== Msr-110 – Msr-110, isoform C, Drosophila melanogaster [Q8IQ63] ==

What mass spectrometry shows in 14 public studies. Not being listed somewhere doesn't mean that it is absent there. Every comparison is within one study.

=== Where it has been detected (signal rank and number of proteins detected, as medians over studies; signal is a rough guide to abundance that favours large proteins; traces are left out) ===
- male accessory gland; rank 260 of 1500 (1 study)
- larva; rank 940 of 5100 (2 studies, 520 to 1400)
- prepupa; rank 1500 of 6900 (1 study)
- female reproductive tract; rank 810 of 1700 (1 study)
- whole body; rank 1100 of 3100 (3 studies, 880 to 2800)
- flight muscle; rank 1100 of 2200 (1 study)
- testis; rank 1800 of 5700 (1 study)
- head; rank 1900 of 5300 (3 studies, 1500 to 2200)

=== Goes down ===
- P. entomophila infection (6 h) vs uninfected, in dissected guts of adult male Drosophila melanogaster: 1.6x (n=5)
- salm knockdown vs wild type, in indirect flight muscles of adult Drosophila melanogaster: 2.1x (n=2)

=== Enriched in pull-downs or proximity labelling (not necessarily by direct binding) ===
- Golgi Mgat2-TurboID vs cytosolic V5-TurboID labeling, in NeutrAvidin pull-downs of biotinylated proteins from fat body of Drosophila melanogaster larvae 6 h after wing imaginal disc ablation: 4.4x (n=3)
- ER BirA*G3-ER vs cytosolic V5-TurboID labeling, in NeutrAvidin pull-downs of biotinylated proteins from fat body of Drosophila melanogaster larvae 6 h after wing imaginal disc ablation: 4.2x (n=3)
- Golgi Mgat2-TurboID vs cytosolic V5-TurboID labeling, in NeutrAvidin pull-downs of biotinylated proteins from fat body of Drosophila melanogaster larvae 0 h after wing imaginal disc ablation: 20x (n=3)
- ER BirA*G3-ER vs cytosolic V5-TurboID labeling, in NeutrAvidin pull-downs of biotinylated proteins from fat body of Drosophila melanogaster larvae 0 h after wing imaginal disc ablation: 15x (n=3); this study has 2 more such comparisons
- HA-LUBEL 1-872 pull-down vs LacZ control, in anti-HA pull-downs from body-wall carcass of third-instar Drosophila melanogaster larvae expressing the transgene in muscle (Mef2-GAL4): 12x (n=2)

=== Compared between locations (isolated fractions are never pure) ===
- jump muscle vs flight muscle, in Drosophila melanogaster: 3x lower (n=2)